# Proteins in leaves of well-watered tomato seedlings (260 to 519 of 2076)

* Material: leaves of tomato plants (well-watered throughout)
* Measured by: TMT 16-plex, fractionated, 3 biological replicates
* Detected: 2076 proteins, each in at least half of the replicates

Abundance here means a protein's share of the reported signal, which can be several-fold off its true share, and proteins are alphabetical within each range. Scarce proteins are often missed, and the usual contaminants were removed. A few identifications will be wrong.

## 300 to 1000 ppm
* 2-CP1 – thioredoxin-dependent peroxiredoxin [A0A3Q7ILV3]
* A0A3Q7EDB7 – Transcription factor Pur-alpha 1
* A0A3Q7EHT5 – Protein translocase subunit SecA
* A0A3Q7EIZ7 – Carboxypeptidase
* A0A3Q7EKG5 – Fe2OG dioxygenase domain-containing protein
* A0A3Q7ENY7 – Dihydrolipoyl dehydrogenase
* A0A3Q7EQ62 – Uncharacterized protein
* A0A3Q7ERA2 – Dicarboxylate transporter 2.1, chloroplastic
* A0A3Q7EU46 – Subtilisin-like protease SBT1.6
* A0A3Q7EUP1 – Dolichyl-diphosphooligosaccharide--protein glycosyltransferase 48 kDa subunit
* A0A3Q7F1B6 – CBS domain-containing protein
* A0A3Q7F1W7 – 40S ribosomal protein S4
* A0A3Q7F4F5 – Subtilisin-like protease
* A0A3Q7F4W8 – pectinesterase
* A0A3Q7F6U5 – Cysteine-rich receptor-like protein kinase 29
* A0A3Q7F9M7 – 50S ribosomal protein L12, chloroplastic
* A0A3Q7FAX1 – cysteine dioxygenase
* A0A3Q7FB69 – Subtilisin-like protease SBT1.7
* A0A3Q7FCY6 – Uncharacterized protein
* A0A3Q7FD22 – Neutral ceramidase
* A0A3Q7FP33 – Uncharacterized protein
* A0A3Q7FPB3 – adenylate kinase
* A0A3Q7FQD8 – Uncharacterized protein
* A0A3Q7FSL1 – Amidase domain-containing protein
* A0A3Q7FT62 – Peptidase A1 domain-containing protein
* A0A3Q7FUB1 – Magnesium-protoporphyrin IX methyltransferase C-terminal domain-containing protein
* A0A3Q7FWK4 – phosphoglucomutase (alpha-D-glucose-1,6-bisphosphate-dependent)
* A0A3Q7FWS2 – Cyclin N-terminal domain-containing protein
* A0A3Q7FWZ9 – RuBisCO large subunit-binding protein subunit beta, chloroplastic
* A0A3Q7FXE0 – Uncharacterized protein
* A0A3Q7G0T6 – Uncharacterized protein
* A0A3Q7G3M1 – Iron-sulfur cluster biosynthesis family protein
* A0A3Q7G7F0 – S5 DRBM domain-containing protein
* A0A3Q7G7S9 – Glucose-6-phosphate isomerase
* A0A3Q7G7Y1 – Fibronectin type III-like domain-containing protein
* A0A3Q7GCN2 – peptidylprolyl isomerase
* A0A3Q7GEL2 – Band 7 domain-containing protein
* A0A3Q7GHP1 – Membrane insertase YidC/Oxa/ALB C-terminal domain-containing protein
* A0A3Q7GJR4 – Ferrochelatase
* A0A3Q7GP46 – protein-serine/threonine phosphatase
* A0A3Q7GX91 – mitogen-activated protein kinase
* A0A3Q7GYB4 – Tr-type G domain-containing protein
* A0A3Q7GZ74 – ATP synthase subunit b, chloroplastic
* A0A3Q7H4E5 – Protein kinase domain-containing protein
* A0A3Q7H4I9 – ADP-ribosylation factor
* A0A3Q7HB75 – NADH-cytochrome b5 reductase
* A0A3Q7HC76 – Acetohydroxy-acid reductoisomerase
* A0A3Q7HCE6 – Uncharacterized protein
* A0A3Q7HNP1 – Phospholipase D
* A0A3Q7HS08 – Peptidase M20 dimerisation domain-containing protein
* A0A3Q7HV46 – Thylakoid lumenal protein TL20.3, chloroplastic
* A0A3Q7HW79 – Peptidase M1 alanyl aminopeptidase C-terminal domain-containing protein
* A0A3Q7HWE0 – Cell division cycle protein 48 homolog
* A0A3Q7HWG9 – Carboxypeptidase
* A0A3Q7HWS9 – Nucleoside diphosphate kinase
* A0A3Q7HYX1 – Chalcone isomerase domain-containing protein
* A0A3Q7I6J0 – Glycine-rich protein
* A0A3Q7I832 – NADH dehydrogenase [ubiquinone] 1 alpha subcomplex subunit 13
* A0A3Q7I883 – Pectinesterase
* A0A3Q7I9A2 – coproporphyrinogen oxidase
* A0A3Q7IAP2 – 50S ribosomal protein L13, chloroplastic
* A0A3Q7IGB1 – 60S ribosomal protein L18a
* A0A3Q7IKB1 – Thioredoxin reductase
* A0A3Q7IKY6 – GrpE protein homolog
* A0A3Q7ILF6 – Delta-aminolevulinic acid dehydratase
* A0A3Q7INJ8 – Lil3 protein
* A0A3Q7ISK0 – RRM domain-containing protein
* A0A3Q7IZR8 – UDP-glycosyltransferases domain-containing protein
* A0A3Q7J2B6 – non-specific serine/threonine protein kinase
* A0A3Q7J2J3 – very-long-chain 3-oxoacyl-CoA synthase
* A0A3Q7J366 – Thylakoid lumenal 16.5 kDa protein, chloroplastic
* A0A3Q7J3P2 – Uncharacterized protein
* A0A3Q7J3Q6 – Proteasome subunit alpha type
* A0A3Q7JAQ4 – V-type proton ATPase catalytic subunit A
* A0A3Q7JD34 – ornithine carbamoyltransferase
* A0A3Q7JDH7 – K Homology domain-containing protein
* A0A3Q7JGF7 – Subtilisin-like protease
* A0A3Q7JLU5 – ACT domain-containing protein
* A0A3Q7JMX3 – Leucine-rich repeat-containing N-terminal plant-type domain-containing protein
* A0A3Q7JW47 – Uncharacterized protein
* A0A3Q7JX44 – ATP synthase delta chain, chloroplastic
* agpL3 – Glucose-1-phosphate adenylyltransferase [A0A3Q7EHJ9]
* ALDH2B7a – Aldehyde dehydrogenase domain-containing protein [A0A3Q7FSE5]
* alpha-kGDH – dihydrolipoyllysine-residue succinyltransferase [A0A3Q7J1A5]
* AOS2 – Allene oxide synthase 2, chloroplastic [Q9LLB0]
* ASS – argininosuccinate synthase [K4BXV0]
* C14 – Low-temperature-induced cysteine proteinase [P20721]
* CAB6A – Chlorophyll a-b binding protein 6A, chloroplastic [P12360]
* CALM1 – Calmodulin [P27161]
* CAP10A – Chlorophyll a-b binding protein CP24 10A, chloroplastic [P27524]
* CAT2 – Catalase isozyme 2 [Q9XHH3]
* CCD1A – Carotenoid cleavage dioxygenase 1A [Q6E4P5]
* CD1 – Cutin-deficient 1 protein [G1DEX3]
* CHRD – Inducible plastid-lipid associated protein [A0RZD0]
* CLEB3J9 – Thylakoid lumenal 29 kDa protein, chloroplastic [Q9THX6]
* CYN – Cyanate hydratase [A0A3Q7I962]
* FBA1 – Fructose-bisphosphate aldolase [A0A3Q7ETK4]
* FKBP16-3 – peptidylprolyl isomerase [A0A3Q7G1J0]
* FKBP19 – peptidylprolyl isomerase [A0A494G8E9]
* FRK3 – Carbohydrate kinase PfkB domain-containing protein [A0A3Q7FAI2]
* GABA-TP2 – Gamma aminobutyrate transaminase 2 [Q84P53]
* GLB1 – PII-like protein [Q6T2D2]
* gluII – Glycoside hydrolase family 31 N-terminal domain-containing protein [A0A3Q7G3K3]
* HDR – ISPH protein [D0VNY3]
* HDS – 4-hydroxy-3-methylbut-2-en-1-yl diphosphate synthase (ferredoxin), chloroplastic [Q8GZR6]
* K4CG62 – WRKY domain-containing protein
* LapN – Neutral leucine aminopeptidase, chloroplastic [Q42876]
* LeGAD2 – Glutamate decarboxylase [B1Q3F1]
* LOC101243855 – histidinol dehydrogenase [A0A3Q7F352]
* LOC101244118 – procollagen-proline 4-dioxygenase [A0A3Q7F1K2]
* LOC101244123 – Thioredoxin domain-containing protein [A0A3Q7ENV3]
* LOC101244246 – Peroxidase [A0A3Q7F8E3]
* LOC101244415 – Cysteine synthase [A0A3Q7I6B9]
* LOC101244639 – 50S ribosomal protein L27, chloroplastic [A0A3Q7JPG0]
* LOC101244674 – Plastid lipid-associated protein/fibrillin conserved domain-containing protein [A0A3Q7HTK5]
* LOC101244752 – NADP-dependent oxidoreductase domain-containing protein [A0A3Q7FMN7]
* LOC101245288 – NmrA-like domain-containing protein [A0A3Q7I365]
* LOC101245387 – STI1 domain-containing protein [A0A3Q7HV43]
* LOC101245574 – 50S ribosomal protein L19, chloroplastic [A0A3Q7INM0]
* LOC101245606 – Kinesin motor domain-containing protein [A0A3Q7JIX8]
* LOC101246159 – Malic enzyme [A0A3Q7HIS1]
* LOC101246403 – Clp R domain-containing protein [A0A3Q7FDK1]
* LOC101246470 – Protein TRIGALACTOSYLDIACYLGLYCEROL 4, chloroplastic [A0A3Q7EJI3]
* LOC101246756 – V-type proton ATPase subunit D [A0A3Q7F0I2]
* LOC101247052 – ATP-dependent Clp protease proteolytic subunit [A0A3Q7HUG2]
* LOC101247151 – Uncharacterized protein [A0A3Q7HZV3]
* LOC101247221 – Chlorophyll(Ide) b reductase NOL, chloroplastic [A0A3Q7HCM1]
* LOC101247450 – Uncharacterized protein [A0A3Q7HSI3]
* LOC101247487 – Glutaredoxin-like protein [A0A3Q7ISJ0]
* LOC101247926 – 2-carboxy-D-arabinitol-1-phosphatase [A0A3Q7H0H2]
* LOC101248113 – 23 kDa subunit of oxygen evolving system of photosystem II [A0A3Q7GYY4]
* LOC101248141 – malate dehydrogenase [A0A3Q7J3Q3]
* LOC101248473 – Chloroplast J-like domain 1 [A0A3Q7GQC7]
* LOC101248498 – Ubiquinone biosynthesis protein [A0A3Q7HBT9]
* LOC101248855 – Translocase of chloroplast [A0A3Q7FP54]
* LOC101249995 – 40S ribosomal protein S11 N-terminal domain-containing protein [A0A3Q7J977]
* LOC101250010 – Pyruvate kinase [A0A3Q7FW96]
* LOC101250246 – CBS domain-containing protein [A0A3Q7HZK1]
* LOC101250331 – 50S ribosomal protein L5, chloroplastic [A0A3Q7HY56]
* LOC101250341 – proline--tRNA ligase [A0A3Q7EM55]
* LOC101250650 – PDZ domain-containing protein [A0A3Q7F9P6]
* LOC101251229 – Probable alanine--tRNA ligase, chloroplastic [A0A3Q7EUQ8]
* LOC101251433 – Rubisco accumulation factor 1, chloroplastic [A0A3Q7JHP4]
* LOC101252117 – Uncharacterized protein [A0A3Q7I6T3]
* LOC101252192 – Aminotransferase class I/classII domain-containing protein [A0A3Q7HVG8]
* LOC101252200 – Cysteine proteinase 3 [A0A3Q7H8G2]
* LOC101252496 – GUN4-like domain-containing protein [A0A3Q7H247]
* LOC101253039 – 60S ribosomal protein L4 C-terminal domain-containing protein [A0A3Q7IM38]
* LOC101253079 – AT1G65230-like protein [A0A3Q7G2R6]
* LOC101253133 – Plectin/S10 N-terminal domain-containing protein [A0A3Q7EPT6]
* LOC101253149 – Prohibitin [A0A3Q7ISI0]
* LOC101253499 – Uncharacterized protein [A0A3Q7HRX3]
* LOC101253578 – non-specific serine/threonine protein kinase [A0A3Q7FSB8]
* LOC101253788 – chitinase [A0A3Q7GMW3]
* LOC101253833 – inorganic diphosphatase [A0A3Q7FBY4]
* LOC101254135 – NADP-dependent oxidoreductase domain-containing protein [A0A3Q7ERS3]
* LOC101254460 – Band 7 domain-containing protein [A0A3Q7FMF5]
* LOC101254712 – 50S ribosomal protein L4, chloroplastic [A0A3Q7HGB5]
* LOC101255435 – Mg-protoporphyrin IX chelatase [A0A3Q7J6X7]
* LOC101255645 – RRM domain-containing protein [A0A3Q7IP97]
* LOC101255738 – C2 NT-type domain-containing protein [A0A3Q7IA43]
* LOC101256152 – Eukaryotic initiation factor 4A-3 [A0A3Q7IVC4]
* LOC101256588 – Protein HHL1, chloroplastic [A0A3Q7GGQ3]
* LOC101256723 – 23 kDa subunit of oxygen evolving system of photosystem II [A0A3Q7IH24]
* LOC101256964 – GST N-terminal domain-containing protein [A0A3Q7FYN5]
* LOC101257033 – Dihydrolipoamide acetyltransferase component of pyruvate dehydrogenase complex [A0A3Q7IPV0]
* LOC101257063 – Uncharacterized protein [K4ATQ2]
* LOC101257139 – Membrane insertase YidC/Oxa/ALB C-terminal domain-containing protein [A0A3Q7JNU4]
* LOC101257160 – Uncharacterized protein [A0A3Q7GE81]
* LOC101257192 – Thiamine thiazole synthase, chloroplastic [A0A3Q7HFB9]
* LOC101257400 – Non-specific lipid-transfer protein [A0A3Q7HZ96]
* LOC101257421 – Synechocystis YCF37 [A0A3Q7F9U8]
* LOC101257443 – Uncharacterized protein [A0A3Q7J566]
* LOC101257451 – S1 motif domain-containing protein [A0A3Q7FPC0]
* LOC101257824 – Membrane-associated 30 kDa protein, chloroplastic [A0A3Q7IQI8]
* LOC101258049 – Photosystem II 5 kDa protein, chloroplastic [A0A3Q7JFN4]
* LOC101258105 – Polyadenylate-binding protein [A0A3Q7FCR4]
* LOC101258492 – DNA/RNA-binding protein Alba-like domain-containing protein [A0A3Q7I850]
* LOC101258756 – Glycosyltransferase family 28 N-terminal domain-containing protein [A0A3Q7HJ64]
* LOC101259021 – 60S ribosomal protein L12 [K4DAA0]
* LOC101259410 – Guanosine nucleotide diphosphate dissociation inhibitor [A0A3Q7J5Z9]
* LOC101259692 – Protein kinase domain-containing protein [A0A3Q7INA0]
* LOC101259820 – Peroxisomal membrane protein 11-4 [A0A3Q7FLC4]
* LOC101259974 – Protoporphyrinogen oxidase [A0A3Q7EHA7]
* LOC101260161 – Clp R domain-containing protein [A0A3Q7IPI3]
* LOC101260262 – DUF7705 domain-containing protein [A0A3Q7F081]
* LOC101260681 – Mitochondrial outer membrane protein porin 2 [A0A3Q7FD36]
* LOC101261060 – Uncharacterized protein [A0A3Q7HZ41]
* LOC101261139 – 30S ribosomal protein S20, chloroplastic [A0A3Q7HGV5]
* LOC101261339 – Purple acid phosphatase [A0A3Q7I0P8]
* LOC101261356 – Thioredoxin-like protein AAED1, chloroplastic [A0A3Q7HVR1]
* LOC101261521 – 60S acidic ribosomal protein P0 [A0A3Q7HH02]
* LOC101261866 – ATP-dependent Clp protease proteolytic subunit [A0A3Q7FAR0]
* LOC101262213 – FAD-binding FR-type domain-containing protein [A0A3Q7GAU9]
* LOC101262441 – Cytochrome b-c1 complex subunit 7 [A0A3Q7IKC4]
* LOC101262888 – 50S ribosomal protein L9, chloroplastic [A0A3Q7IYZ2]
* LOC101262929 – Ribosomal protein L14e domain-containing protein [A0A3Q7H1Y4]
* LOC101263320 – Chaperonin CPN60-2, mitochondrial [A0A3Q7HGC8]
* LOC101263378 – Methyltransferase [A0A3Q7FCT5]
* LOC101263420 – DNA/RNA-binding protein Alba-like domain-containing protein [A0A3Q7GX02]
* LOC101263481 – NADH dehydrogenase [ubiquinone] iron-sulfur protein 1, mitochondrial [A0A3Q7JJ90]
* LOC101263520 – 60S ribosomal protein L23 [K4CUW3]
* LOC101263525 – Patellin-3 [A0A3Q7GYN8]
* LOC101263563 – glucose-6-phosphate 1-epimerase [A0A3Q7F7C5]
* LOC101263678 – Plastid lipid-associated protein/fibrillin conserved domain-containing protein [A0A3Q7FKZ2]
* LOC101263849 – CBM20 domain-containing protein [A0A3Q7I8W8]
* LOC101264469 – inorganic diphosphatase [A0A3Q7IG81]
* LOC101264541 – Plastid lipid-associated protein/fibrillin conserved domain-containing protein [A0A3Q7HS54]
* LOC101264583 – Plant heme peroxidase family profile domain-containing protein [A0A3Q7F8U4]
* LOC101265004 – Ribosomal protein L2 C-terminal domain-containing protein [A0A3Q7J2G8]
* LOC101265236 – alanine transaminase [A0A3Q7GG75]
* LOC101265253 – RRM domain-containing protein [A0A3Q7HCW0]
* LOC101265522 – NADP-dependent oxidoreductase domain-containing protein [A0A3Q7JD46]
* LOC101265819 – Histidine kinase/HSP90-like ATPase domain-containing protein [A0A3Q7GBI5]
* LOC101266629 – fructose-bisphosphatase [A0A3Q7G720]
* LOC101266731 – Pyruvate dehydrogenase E1 component subunit beta [A0A3Q7HV38]
* LOC101267149 – Homer protein [A0A3Q7HX30]
* LOC101267163 – S1 motif domain-containing protein [A0A3Q7I902]
* LOC101267641 – Protein TIC110, chloroplastic [A0A3Q7IWU6]
* LOC101267653 – 40S ribosomal protein S8 [A0A3Q7I9X4]
* LOC101267705 – Anion-transporting ATPase-like domain-containing protein [A0A3Q7GEU9]
* LOC101268044 – Ferredoxin--NADP reductase, chloroplastic [A0A3Q7EWQ3]
* LOC101268090 – HP domain-containing protein [A0A3Q7GSF7]
* LOC101268249 – phosphoribosylformylglycinamidine synthase [A0A3Q7FPU6]
* LOC101268416 – STI1 domain-containing protein [A0A3Q7HV74]
* LOC101268540 – Uncharacterized protein [A0A3Q7F395]
* LOC101268541 – NAD(P)-binding domain-containing protein [A0A3Q7FNK6]
* LOC101268602 – Isocitrate dehydrogenase [A0A3Q7E8I1]
* LOC543655 – Peroxisomal membrane protein 11C [Q9LKW2]
* LOC543677 – Rieske domain-containing protein [A0A3Q7JNY6]
* ME2 – Malic enzyme [A0A3Q7GKD7]
* MSRA4 – peptide-methionine (S)-S-oxide reductase [G3K2M4]
* nad9 – NADH dehydrogenase [ubiquinone] iron-sulfur protein 3 [A0A290WKX8]
* nii1 – Ferredoxin--nitrite reductase, chloroplastic [A0A3Q7ESW4]
* P05119 – Wound-induced proteinase inhibitor 2
* P47921 – Nucleoside diphosphate kinase
* P49297 – Isocitrate lyase
* PDF1B – Peptide deformylase 1B, chloroplastic [Q9FV54]
* petB – Cytochrome b6 [Q2MI71]
* PETE – Plastocyanin, chloroplastic [P17340]
* PHOT2 – LOV domain-containing protein [A0A3Q7ENJ9]
* Phyt1 – Subtilisin-like protease [A0A3Q7JCS2]
* PIP2-7 – Plasmamembrane intrinsic protein 2.8 [A0A3Q7EUR0]
* Q6LB28 – Histone H3
* Q84LB6 – Succinate--CoA ligase [ADP-forming] subunit beta, mitochondrial
* rem-1 – Remorin 1 [Q9XEX8]
* rem-2 – Remorin 2 [Q9XEX9]
* rpl16 – Large ribosomal subunit protein uL16c [Q2MI63]
* rps11 – Small ribosomal subunit protein uS11c [Q2MI68]
* RPS17 – Small ribosomal subunit protein eS17 [P49215]
* rps18 – Small ribosomal subunit protein bS18c [Q2MI78]
* rps4 – Small ribosomal subunit protein uS4c [Q2MI98]
* sbt3 – Subtilisin-like protease SBT3 [O82777]
* SO – Sulfite oxidase [A0A3Q7FE34]
* sps – Sucrose-phosphate synthase [A0A3Q7H4L7]
* SSR2 – Sterol side chain reductase [A0A0C6G3Q8]
* TBG5 – Beta-galactosidase [E3UVW7]
* TSW12 – Non-specific lipid-transfer protein 1 [P27056]
* yfe37 – Putative alcohol dehydrogenase [Q9LEG3]
* ypt2 – GTP-binding protein [A0A3Q7FZ41]